## Homo sapiens Bone morphogenetic protein 2 (BMP2)

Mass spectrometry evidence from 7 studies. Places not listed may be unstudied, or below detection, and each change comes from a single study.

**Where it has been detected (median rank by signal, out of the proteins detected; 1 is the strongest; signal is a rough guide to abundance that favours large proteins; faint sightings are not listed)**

• blood outgrowth endothelial cells; rank 5300 of 8300 (1 study)

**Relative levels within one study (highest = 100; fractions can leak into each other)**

• NCI-H1437 cells culture medium 100, NCI-H1975 cells culture medium 31

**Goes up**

• CHIR99021 vs untreated — concentrated conditioned medium of human bone marrow-derived multipotent stromal cells cultured in serum-free medium — 2.3x (n=4)
• 10 mM FAC vs untreated — human Huh7 hepatoma cells — 2.2x (n=4)
• 10 mM FAC with copper vs untreated — human Huh7 hepatoma cells — 2.2x (n=4)
• day 4 of differentiation vs day 0 iPSCs — human Ff-I01 iPSCs differentiated into hepatocyte-like cells in 2D culture — 24x (n=2)
• day 7 of differentiation vs day 0 iPSCs — human Ff-I01 iPSCs differentiated into hepatocyte-like cells in 2D culture — 33x (n=3)
• day 9 of differentiation vs day 0 iPSCs — human Ff-I01 iPSCs differentiated into hepatocyte-like cells in 2D culture — 22x (n=3)
• day 11 of differentiation vs day 0 iPSCs — human Ff-I01 iPSCs differentiated into hepatocyte-like cells in 2D culture — 16x (n=3); this study has 3 more such comparisons

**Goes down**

• 12 h after enzymatic dissociation vs undissociated monolayer — human induced pluripotent stem cell-derived retinal pigment epithelium monolayers — 2.4x (n=3)
• 48 h after enzymatic dissociation vs undissociated monolayer — human induced pluripotent stem cell-derived retinal pigment epithelium monolayers — 3x (n=3)

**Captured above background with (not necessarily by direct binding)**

• biotinylated glycoproteins vs non-biotinylated background, TECPR2 mutant cells — culture medium of human 293T cells — quantified only in MUT secretome (n=4)